**Capns1, Calpain small subunit 1, Rattus norvegicus**

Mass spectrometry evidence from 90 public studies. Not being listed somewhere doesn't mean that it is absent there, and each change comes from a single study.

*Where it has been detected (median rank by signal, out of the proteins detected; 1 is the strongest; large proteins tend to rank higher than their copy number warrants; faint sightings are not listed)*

- blood; rank 130 of 1400 (1 study)
- lung; rank 380 of 5100 (3 studies, 320 to 390)
- cultured neuronal cells; rank 440 of 6300 (1 study)
- glomerulus; rank 520 of 6200 (1 study)
- bone marrow mesenchymal stromal cells; rank 650 of 7300 (1 study)
- cardiac fibroblasts; rank 410 of 2800 (1 study)
- PC12 cells; rank 520 of 3600 (3 studies, 510 to 520)
- NR8383 cells; rank 520 of 3600 (2 studies, 400 to 640)
- cerebral cortex; rank 560 of 3900 (1 study)
- trigeminal ganglion; rank 680 of 4800 (1 study)
- cochlea; rank 470 of 2000 (1 study)
- kidney tubules; rank 830 of 5900 (1 study)
- spinal cord; rank 820 of 5500 (4 studies, 250 to 1300)
- spleen; rank 570 of 2600 (1 study)
- skeletal muscle; rank 610 of 2600 (2 studies, 500 to 720)
- ovary; rank 590 of 2400 (1 study)
- C6 cells; rank 390 of 1100 (2 studies, 360 to 430)
- bronchoalveolar lavage fluid; rank 270 of 470 (1 study)
- submandibular gland; rank 840 of 4700 (1 study)
- cerebrospinal fluid; rank 390 of 990 (1 study)
- muscle; rank 480 of 1400 (1 study)
- plantaris muscle; rank 420 of 1100 (1 study)
- astrocytes; rank 610 of 2200 (2 studies, 240 to 980)
- oligodendrocyte precursor cells; rank 760 of 3400 (1 study)
- RCS cells; rank 770 of 3400 (1 study)
- colon; rank 610 of 1800 (1 study)
- cardiomyocytes; rank 860 of 3500 (4 studies, 660 to 1100)
- heart; rank 940 of 4000 (11 studies, middle half 810 to 1500)
- primitive heart tube; rank 1300 of 7100 (1 study)
- left atrium; rank 1100 of 5600 (1 study)
- left ventricle; rank 1100 of 5400 (1 study)
- right atrium; rank 1200 of 5700 (1 study)
- spinal dorsal horn; rank 640 of 1700 (1 study)
- right ventricle; rank 1100 of 5300 (1 study)
- medial amygdala; rank 1100 of 4500 (1 study)
- heart ventricle; rank 760 of 2100 (1 study)
- brain; rank 910 of 3100 (8 studies, middle half 850 to 1300)
- kidney; rank 1000 of 4000 (6 studies, 920 to 1200)
- heart left ventricle; rank 980 of 3300 (4 studies, 780 to 1200)
- heart primordium; rank 1500 of 7200 (1 study)
- cardiomyocyte-neuron co-culture; rank 990 of 2500 (1 study)
- frontal cortex; rank 1500 of 5800 (2 studies, 1300 to 1800)
- neurointermediate lobe of pituitary; rank 1700 of 7400 (2 studies, 1500 to 2000)
- INS-1 832/13 cells; rank 1200 of 3200 (1 study)
- neocortex; rank 1200 of 3300 (1 study)
- atrial cardiomyocytes; rank 1400 of 4400 (1 study)
- hippocampus; rank 1500 of 4600 (8 studies, middle half 1100 to 1900)
- medial prefrontal cortex; rank 1600 of 4500 (1 study)
- biotube graft; rank 1000 of 1600 (1 study)
- cerebellar white matter; rank 1900 of 4900 (1 study)
- Sertoli cells; rank 1800 of 4400 (1 study)
- cortical neurons; rank 1600 of 3300 (2 studies, 1200 to 2000)
- testis; rank 1500 of 3000 (4 studies, 1300 to 1900)
- liver; rank 1500 of 2800 (9 studies, middle half 1500 to 1700)
- nucleus accumbens; rank 2300 of 5900 (2 studies, 2100 to 2400)
- INS-1 cells; rank 2200 of 5000 (1 study)
- INS-1E cells; rank 3700 of 10000 (1 study)
- spermatocytes; rank 2500 of 4300 (1 study)
- cerebellum molecular layer; rank 2700 of 5100 (1 study)
- thymus; rank 2400 of 3800 (1 study)
- lateral septum; rank 2500 of 3800 (1 study)
- spermatids; rank 2900 of 4200 (1 study)

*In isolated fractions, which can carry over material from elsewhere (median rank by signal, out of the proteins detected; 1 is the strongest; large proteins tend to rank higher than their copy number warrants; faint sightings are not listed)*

- L6 myoblasts, membranes; rank 810 of 6200 (1 study)
- INS-1E cells, cytoplasm; rank 1900 of 6800 (1 study)

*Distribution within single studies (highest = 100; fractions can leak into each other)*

- lung 100, skeletal muscle 56, spleen 42, brain 29, down to liver 12
- lung 100, skeletal muscle 50, kidney 39, testis 15
- fractions of INS-1E cells: cytoplasm 100, whole 37, membranes 9, nucleus 7

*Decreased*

- colonic epithelial cells isolated from male Wistar Munich rats | bile acid diet (1% w/w, 10 days) vs control diet | 1.3× (n=5)

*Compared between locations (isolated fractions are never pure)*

- Rattus norvegicus | brain vs liver | 2.1× higher (n=3)
- Rattus norvegicus | cardiac fibroblasts vs cardiomyocytes | 2.5× higher (n=3)
- Rattus norvegicus INS-1E cells | cytoplasm vs total lysate | 1.9× higher (n=3)
- Rattus norvegicus INS-1E cells | membrane fraction vs total lysate | 4.2× lower (n=3)
- Rattus norvegicus INS-1E cells | nucleus vs total lysate | 4.6× lower (n=3)
- Rattus norvegicus | kidney vs lung | 3.3× lower (n=8, technical repeats)
- Rattus norvegicus | liver vs brain | 2.6× lower (n=8, technical repeats)
- Rattus norvegicus | lung vs kidney | 2.4× higher (n=4)
- Rattus norvegicus | skeletal muscle vs liver, both fresh frozen | 6.1× higher (n=4)
- Rattus norvegicus | skeletal muscle vs heart | 2.5× higher (n=8, technical repeats)
- Rattus norvegicus | testis vs liver, both fresh frozen | 1.6× higher (n=4)
- Rattus norvegicus | testis vs kidney | 2.5× lower (n=4)